== Retinoid-inducible serine carboxypeptidase (SCPEP1), Homo sapiens (entries 1 to 249 of 749) ==

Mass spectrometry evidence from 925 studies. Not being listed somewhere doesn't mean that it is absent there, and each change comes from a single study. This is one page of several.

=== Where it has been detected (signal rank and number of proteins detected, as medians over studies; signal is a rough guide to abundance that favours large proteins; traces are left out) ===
retinal pigment epithelium; no. 330 of 7100 (1 study)
seminal plasma; no. 92 of 460 (2 studies, 51 to 130)
semen; no. 210 of 1300 (2 studies, 170 to 240)
mammary epithelial and breast cancer cell lines; no. 420 of 4300 (1 study)
sweat; no. 200 of 920 (2 studies, 190 to 200)
adrenal medulla; no. 350 of 2400 (1 study)
stratum corneum; no. 430 of 3500 (1 study)
nasal epithelium ALI culture; no. 500 of 4300 (1 study)
breast milk; no. 170 of 460 (1 study)
iPSC-derived microglia; no. 600 of 4800 (4 studies, 150 to 780)
nasal epithelium ALI culture (Homo sapiens with Severe acute respiratory syndrome coronavirus 2); no. 620 of 4300 (1 study)
pheochromocytoma cells; no. 580 of 3600 (1 study)
BT-20 cells; no. 770 of 6000 (2 studies, 590 to 940)
bronchoalveolar lavage fluid; no. 520 of 2800 (2 studies, 340 to 700)
CHME3 cells; no. 620 of 3800 (1 study)
circulating osteoprogenitor cells; no. 550 of 2900 (1 study)
macrophages; no. 630 of 3600 (2 studies, 520 to 740)
MM.1S cells; no. 820 of 5600 (8 studies, middle half 780 to 960)
microglia; no. 930 of 7200 (1 study)
pericytes (Homo sapiens with Severe acute respiratory syndrome coronavirus 2); no. 900 of 6500 (1 study)
adrenal gland; no. 880 of 6300 (3 studies, 360 to 2400)
cultured adipocytes; no. 860 of 6000 (1 study)
pericytes (Homo sapiens with Human immunodeficiency virus 1 with Severe acute respiratory syndrome coronavirus 2); no. 940 of 6500 (1 study)
pancreatic tumor; no. 1100 of 8200 (2 studies, 940 to 1200)
cervical squamous cell carcinoma cells; no. 940 of 6300 (1 study)
monocyte-derived macrophages; no. 740 of 3900 (10 studies, middle half 550 to 970)
A431 cells; no. 1100 of 7900 (3 studies, 770 to 1700)
astrocytes (Homo sapiens with Severe acute respiratory syndrome coronavirus 2); no. 930 of 5600 (1 study)
astrocytes (Homo sapiens with Human immunodeficiency virus 1 with Severe acute respiratory syndrome coronavirus 2); no. 930 of 5600 (1 study)
fibroblasts (Homo sapiens with Human betaherpesvirus 5); no. 1000 of 6900 (1 study)
honeycomb cyst airway; no. 750 of 3500 (1 study)
urine; no. 500 of 1500 (9 studies, middle half 320 to 550)
seminal vesicle; no. 560 of 1800 (1 study)
skin tumor; no. 790 of 3500 (2 studies, 250 to 1300)
AML cells; no. 1000 of 6000 (3 studies, 710 to 2700)
valve interstitial cells; no. 1200 of 7600 (1 study)
pericytes; no. 1100 of 6500 (1 study)
astrocytes; no. 1000 of 5600 (1 study)
cancer-associated fibroblasts; no. 1100 of 6700 (2 studies, 1000 to 1300)
CuFi-5 cells; no. 850 of 3700 (1 study)
small airway; no. 730 of 2600 (1 study)
lung tumor; no. 1100 of 5700 (4 studies, 820 to 1400)
coronary artery smooth muscle cells; no. 870 of 3600 (2 studies, 860 to 890)
SaOS-2 cells; no. 1100 of 5400 (2 studies, 550 to 1600)
RT-112 cells; no. 750 of 2600 (1 study)
Merkel cell carcinoma xenograft tumor (Homo sapiens with Mus musculus); no. 1500 of 11000 (1 study)
NCI-H292 cells; no. 670 of 2000 (1 study)
carotid atherosclerotic plaque; no. 1000 of 4400 (1 study)
AMO-1 cells; no. 1100 of 5300 (1 study)
urothelial tumor cells; no. 970 of 3700 (1 study)
thyroid; no. 720 of 2000 (2 studies, 710 to 730)
mesangial cells; no. 1300 of 6800 (1 study)
RMG-1 cells; no. 840 of 2500 (1 study)
N/TERT-1 keratinocytes; no. 1400 of 6900 (1 study)
K029A cells; no. 1400 of 6600 (1 study)
monocyte-derived mature dendritic cells (Homo sapiens with Human alphaherpesvirus 1); no. 1100 of 3900 (1 study)
mature monocyte-derived dendritic cells (Homo sapiens with human herpesvirus 2); no. 1100 of 3800 (1 study)
kidney cortex; no. 1200 of 4600 (2 studies, 1000 to 1300)
PL-21 cells; no. 1300 of 5700 (1 study)
pancreatic neuroendocrine neoplasm; no. 1400 of 7000 (1 study)
EA.hy926 cells; no. 1600 of 7900 (2 studies, 1200 to 1900)
HFFF-TERT fibroblasts (Homo sapiens with Human betaherpesvirus 5); no. 1500 of 7000 (2 studies, 1400 to 1500)
cartilage chondrocytes; no. 980 of 3100 (1 study)
iPSC-derived macrophages; no. 1200 of 4500 (4 studies, 720 to 2100)
THP-1 cells (Homo sapiens with Mycobacterium marinum); no. 980 of 3100 (1 study)
BJ fibroblasts; no. 880 of 2500 (1 study)
pancreatic duct-like organoids; no. 1300 of 5200 (2 studies, 920 to 1700)
proximal tubular epithelial cells; no. 1400 of 6400 (1 study)
293T cells; no. 1600 of 7600 (1 study)
293T cells (Homo sapiens with Severe acute respiratory syndrome coronavirus 2); no. 1600 of 7600 (1 study)
monocyte-derived mature dendritic cells; no. 1200 of 3900 (1 study)
monocyte-derived mature dendritic cells (Homo sapiens with Human alphaherpesvirus 2); no. 1200 of 3900 (1 study)
WM239A cells; no. 1600 of 7200 (1 study)
head and neck squamous cell carcinoma tumor; no. 1800 of 9200 (1 study)
lung; no. 1200 of 4000 (8 studies, middle half 760 to 1500)
SKM-1 cells; no. 1500 of 6000 (1 study)
HFFF2 cells (Homo sapiens with Human betaherpesvirus 5); no. 1600 of 6800 (1 study)
urothelial tumoroids; no. 1200 of 3800 (1 study)
Mono-Mac-6 cells; no. 1500 of 6000 (1 study)
OKF6/TERT1 cells; no. 1300 of 4100 (1 study)
embryonic stem cells; no. 1700 of 7200 (5 studies, 1200 to 3000)
menstrual blood-derived mesenchymal stem cells; no. 700 of 1300 (1 study)
RS4;11 cells; no. 1500 of 5800 (1 study)
peripheral blood mononuclear cells; no. 1500 of 6100 (4 studies, 1500 to 2600)
mature monocyte-derived dendritic cells (Homo sapiens with human herpesvirus 1); no. 1200 of 3800 (1 study)
SUM159PT cells; no. 1500 of 5600 (5 studies, 1400 to 2300)
thyroid gland; no. 1300 of 4000 (3 studies, 610 to 1500)
HBLAK cells; no. 1000 of 2400 (1 study)
Huh7 cells (Homo sapiens with Severe acute respiratory syndrome coronavirus 2); no. 1800 of 7600 (1 study)
skeletal muscle fibers; no. 880 of 1800 (3 studies, 830 to 1100)
NCI-H660 cells; no. 2000 of 9500 (1 study)
metastatic tumor; no. 950 of 2100 (1 study)
mature monocyte-derived dendritic cells; no. 1300 of 3800 (1 study)
iPSC-derived retinal pigment epithelium; no. 1800 of 7600 (1 study)
prostate; no. 1400 of 4700 (2 studies, 1300 to 1600)
tumor; no. 1700 of 6200 (1 study)
SK-N-SH cells (Homo sapiens with Severe acute respiratory syndrome coronavirus 2); no. 1400 of 4600 (1 study)
ovarian carcinoma; no. 1400 of 4400 (1 study)
THP-1 macrophages; no. 1500 of 4800 (8 studies, middle half 1200 to 2000)
NCI-H929 cells; no. 2000 of 8500 (1 study)
upper respiratory tract swabs (Homo sapiens with Severe acute respiratory syndrome coronavirus 2); no. 750 of 1200 (1 study)
Burkitt lymphoma tumor; no. 1500 of 4900 (1 study)
cardiac endothelial cells; no. 2000 of 8400 (1 study)
lung airway cells; no. 840 of 1500 (1 study)
Flp-In 293 cells; no. 1900 of 7700 (1 study)
cultured cancer cells; no. 2000 of 8300 (1 study)
OMM2.3 cells; no. 1300 of 3300 (1 study)
MEL202 R625G-DEG cells; no. 2000 of 7900 (1 study)
glioblastoma cells; no. 1900 of 7200 (3 studies, 1400 to 2100)
Calu-3 cells; no. 1900 of 7400 (1 study)
fibroblasts; no. 1800 of 6800 (5 studies, 1500 to 2900)
CaOV3 cells; no. 1600 of 5000 (1 study)
kidney endothelial cells; no. 2100 of 8500 (1 study)
MOLM-13 cells; no. 2000 of 7600 (2 studies, 1200 to 2700)
pleura; no. 1700 of 5500 (1 study)
HEK293 Flp-In cells; no. 2100 of 8400 (1 study)
T cells; no. 1200 of 3000 (3 studies, 1200 to 2100)
sputum; no. 1000 of 1900 (2 studies, 910 to 1100)
tumor-associated macrophages; no. 1600 of 4700 (2 studies, 1500 to 1600)
dermal fibroblasts; no. 1700 of 5700 (9 studies, middle half 1600 to 1800)
kidney organoids; no. 1300 of 3500 (1 study)
THP-1 macrophages (Homo sapiens with Vaccinia virus); no. 1900 of 7200 (1 study)
endometrium; no. 1400 of 4000 (1 study)
peripheral blood leukemia cells; no. 1700 of 5600 (3 studies, 1500 to 2000)
OVCAR-3 cells; no. 2100 of 8700 (2 studies, 1400 to 2900)
H292 cells; no. 940 of 1700 (1 study)
HMy2.C1R cells; no. 2000 of 7700 (1 study)
coronary artery endothelial cells; no. 1600 of 4700 (3 studies, 1500 to 2100)
blood outgrowth endothelial cells; no. 2200 of 8300 (1 study)
carotid artery; no. 1100 of 2200 (1 study)
LNCaP cells; no. 1800 of 6000 (7 studies, 1500 to 3200)
breast; no. 1800 of 5900 (3 studies, 1700 to 1900)
HBEC3-KT cells; no. 1600 of 4600 (1 study)
nasal mucosa; no. 1500 of 4000 (1 study)
OMM2.5 cells; no. 1400 of 3400 (1 study)
TT cells; no. 2200 of 8100 (1 study)
MM6 cells; no. 1900 of 5900 (1 study)
H1944 cells; no. 1200 of 2700 (1 study)
SEM cells; no. 2200 of 8100 (1 study)
kidney tubulointerstitium; no. 2000 of 6800 (1 study)
prostate cancer organoids; no. 2000 of 7100 (1 study)
kidney; no. 1300 of 3100 (8 studies, middle half 1200 to 1400)
MCF7 and T47D cells; no. 2100 of 7400 (1 study)
bone marrow; no. 1500 of 3800 (2 studies, 910 to 2100)
urothelial cells; no. 2100 of 7500 (1 study)
pluripotent stem cells; no. 1800 of 5600 (1 study)
fibroblasts (Homo sapiens with human cytomegalovirus); no. 2000 of 6600 (1 study)
epithelium overlying fibroblastic foci; no. 1200 of 2500 (1 study)
synovial membrane; no. 2000 of 7000 (1 study)
lung endothelial cells; no. 2300 of 8500 (1 study)
SET-2 cells; no. 1900 of 5900 (1 study)
granulosa cells; no. 1700 of 4600 (3 studies, 1400 to 2200)
SK-MEL-28 cells; no. 2100 of 7000 (2 studies, 2000 to 2100)
jejunal enterocytes; no. 1900 of 6200 (1 study)
iPSC-derived astrocytes (Homo sapiens with JC polyomavirus); no. 2100 of 7600 (1 study)
PLB-985 cells; no. 1900 of 5900 (1 study)
stem cell-derived cerebral organoids; no. 1800 of 5600 (1 study)
breast tumor; no. 1600 of 4400 (4 studies, 1000 to 2500)
ML-2 cells; no. 1900 of 5800 (1 study)
HFFF2 cells; no. 2000 of 6700 (1 study)
alveoli; no. 940 of 1400 (1 study)
U937 cells; no. 1800 of 5400 (6 studies, 1300 to 2300)
MDA-MB-468 cells; no. 1900 of 5600 (5 studies, 1600 to 2800)
MV4-11 cells; no. 2000 of 6300 (6 studies, 1200 to 2700)
OCI-AML3 cells; no. 1600 of 4100 (3 studies, 1400 to 1700)
synovial fibroblasts; no. 1600 of 4100 (2 studies, 1100 to 2100)
lung adenocarcinoma cells; no. 2100 of 7100 (2 studies, 1900 to 2400)
glioma stem cells; no. 2100 of 7000 (3 studies, 1800 to 4300)
urothelial cells (Homo sapiens with BK polyomavirus); no. 2200 of 7500 (1 study)
sperm; no. 1600 of 4000 (7 studies, 690 to 2300)
jejunal enteroids; no. 2100 of 6700 (1 study)
LP-1 cells; no. 2300 of 8100 (1 study)
colon mucosa; no. 1700 of 4200 (1 study)
monocytes; no. 1400 of 2900 (4 studies, 870 to 2200)
SK-N-SH cells; no. 1500 of 3300 (1 study)
U1 cells (Homo sapiens with Human immunodeficiency virus 1); no. 2100 of 6400 (1 study)
HFF-1 cells (Homo sapiens with Human betaherpesvirus 5); no. 1800 of 5100 (1 study)
iPSC-derived midbrain progenitor cells; no. 2100 of 6700 (1 study)
Calu-3 cells (Homo sapiens with Severe acute respiratory syndrome coronavirus 2); no. 2300 of 7400 (3 studies, 2200 to 5300)
UT-7 cells; no. 2000 of 5900 (1 study)
CHP-212 cells; no. 1100 of 1900 (1 study)
liver endothelial cells; no. 2400 of 8400 (1 study)
aortic endothelial cells; no. 2100 of 6100 (2 studies, 2000 to 2100)
THP-1 cells; no. 2000 of 5500 (14 studies, middle half 1600 to 2600)
H1792 cells; no. 1400 of 2900 (1 study)
SK-N-BE(2) cells; no. 2100 of 6600 (2 studies, 1900 to 2400)
HGEK-16 gingival keratinocytes (Homo sapiens with Aggregatibacter actinomycetemcomitans); no. 1500 of 3300 (1 study)
hepatic progenitor cells; no. 1500 of 3400 (1 study)
OCI-AML2 cells; no. 1900 of 5200 (2 studies, 1500 to 2400)
brain endothelial cells; no. 2500 of 8500 (1 study)
EOL-1 cells; no. 2000 of 5900 (1 study)
MUTZ-3 cells; no. 1700 of 4200 (1 study)
lung alveoli; no. 1100 of 1700 (1 study)
oral squamous cell carcinoma tissue; no. 1100 of 1700 (1 study)
HFF-1 cells (Homo sapiens with Monkeypox virus); no. 1500 of 3000 (1 study)
NCH82 cells; no. 1400 of 2600 (1 study)
HGEK-16 gingival keratinocytes (Homo sapiens with Aggregatibacter aphrophilus with Aggregatibacter actinomycetemcomitans); no. 1600 of 3300 (1 study)
HGEK-16 gingival keratinocytes; no. 1500 of 3100 (1 study)
cancer cell lines; no. 2200 of 6600 (1 study)
craniopharyngioma; no. 2000 of 5300 (1 study)
peripheral blood AML blasts; no. 2000 of 5500 (1 study)
bone marrow stromal stem cells; no. 1700 of 3700 (1 study)
jejunal mucosa; no. 2200 of 6400 (1 study)
Ramos cells; no. 2000 of 5500 (4 studies, 1800 to 3300)
air-liquid interface bronchial epithelial cultures (Homo sapiens with Rhinovirus C); no. 1200 of 1900 (1 study)
fibroblastic foci; no. 1400 of 2700 (1 study)
colorectal tumor; no. 2300 of 7000 (2 studies, 2300 to 2400)
tonsil; no. 1300 of 2200 (1 study)
brown adipocytes; no. 1500 of 3100 (1 study)
MOLT-4 cells; no. 2200 of 6100 (1 study)
T-REx-293 cells; no. 2400 of 7100 (2 studies, 2000 to 2700)
naive B cells; no. 1200 of 1800 (1 study)
myospheres; no. 1400 of 2500 (1 study)
intestinal epithelial cell monolayers; no. 2100 of 5500 (1 study)
lymph node; no. 1300 of 2000 (1 study)
BE(2)-C cells; no. 2400 of 7400 (1 study)
NB4 cells; no. 2000 of 4900 (2 studies, 1800 to 2200)
A-498 cells; no. 2400 of 7400 (1 study)
prostate cancer cells; no. 2600 of 8400 (2 studies, 2200 to 3000)
OPM-2 cells; no. 2600 of 8100 (1 study)
MRC-5 cells (Homo sapiens with Simian adenovirus Y25 with Severe acute respiratory syndrome coronavirus 2); no. 2200 of 5900 (1 study)
liver metastasis; no. 2400 of 7000 (1 study)
sonicate fluid; no. 1500 of 2700 (1 study)
pancreatic stroma; no. 2100 of 5300 (1 study)
pancreatic β-like cell spheroids; no. 1400 of 2400 (1 study)
adipocytes; no. 1600 of 3000 (1 study)
hTERT-BJ-5ta fibroblasts; no. 1400 of 2300 (1 study)
lentoid bodies; no. 2700 of 8700 (1 study)
mesenchymal stem cells; no. 2300 of 6300 (3 studies, 2000 to 3600)
melanoma; no. 2500 of 7300 (3 studies, 1000 to 4000)
HMC3 cells; no. 2600 of 8100 (2 studies, 1700 to 3500)
aortic valve; no. 1800 of 3800 (1 study)
blood platelets; no. 1800 of 3700 (2 studies, 1400 to 2100)
ERα-CALUX cells; no. 2000 of 4700 (1 study)
MCF10A cells; no. 2300 of 6000 (8 studies, middle half 1900 to 2600)
HFFF-TERT fibroblasts; no. 2400 of 6900 (2 studies, 2000 to 2800)
skeletal muscle myotubes; no. 1700 of 3400 (2 studies, 1600 to 1800)
HepAD38 cells; no. 1900 of 4400 (1 study)
HCC1937 cells; no. 1900 of 4100 (1 study)
iPSC-derived podocytes; no. 1700 of 3400 (1 study)
dermal microvascular endothelial cells; no. 2400 of 6700 (2 studies, 2300 to 2600)
Flp-In T-REx 293 cells; no. 2700 of 8300 (1 study)
SIG-M5 cells; no. 2300 of 5800 (1 study)
HGEK-16 gingival keratinocytes (Homo sapiens with Aggregatibacter aphrophilus); no. 1700 of 3300 (1 study)
enteroids; no. 2400 of 6300 (1 study)
HT-1080 cells; no. 2700 of 8200 (3 studies, 2100 to 4700)
articular chondrocytes; no. 2600 of 7200 (1 study)
metastatic pancreatic ductal adenocarcinoma tumor; no. 2500 of 7000 (1 study)
platelets; no. 1800 of 3500 (3 studies, 1700 to 2100)